== RHTO_01057 – Pentafunctional AROM polypeptide, Rhodotorula toruloides [M7XQ28] ==

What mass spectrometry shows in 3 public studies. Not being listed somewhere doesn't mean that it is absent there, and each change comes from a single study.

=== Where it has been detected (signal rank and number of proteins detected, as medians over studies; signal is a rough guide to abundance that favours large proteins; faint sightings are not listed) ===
  cultured cells; rank 700 of 2800 (3 studies, 200 to 740)

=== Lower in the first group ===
  Rhodotorula toruloides CBS 14 cells grown in batch bioreactor cultures under nitrogen limitation; xylose vs glucose as sole carbon source: 1.7× (n=3)
  Rhodotorula toruloides cells grown on xylose in batch bioreactors; 120 h stationary phase vs 48 h exponential phase: 1.6× (n=3)
  Rhodotorula toruloides cells grown on xylose in batch bioreactors; 168 h late stationary phase vs 48 h exponential phase: 1.6× (n=3)